**UQCRHL (Cytochrome b-c1 complex subunit 6) in Gallus gallus**

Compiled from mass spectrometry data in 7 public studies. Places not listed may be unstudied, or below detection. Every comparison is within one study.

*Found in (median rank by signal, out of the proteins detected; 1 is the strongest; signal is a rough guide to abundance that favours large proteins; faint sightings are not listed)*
  liver [#520 of 5300 (1 study)]
  midbrain [#1000 of 5800 (1 study)]
  brain [#1300 of 6300 (1 study)]
  breast muscle [#600 of 1300 (1 study)]
  DT40 cells [#2000 of 4100 (1 study)]

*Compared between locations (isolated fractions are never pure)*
  migrasomes (trypsin) vs cell body, in Gallus gallus embryo cells: 2.7× higher (n=2)

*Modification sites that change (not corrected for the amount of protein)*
  S47 phosphorylation (D0VX28): cold storage at 16 °C for 1 day vs fresh, in chicken embryos (blastoderm): 1.4× higher (n=3)
  S47 phosphorylation (D0VX28): diapause (cold storage at 16 °C for about a week) vs fresh, in chicken embryos (blastoderm): 2.1× higher (n=3)
  S47 phosphorylation (D0VX28): 4 h incubation at 37.8 °C vs diapause, in chicken embryos (blastoderm): 1.9× lower (n=3)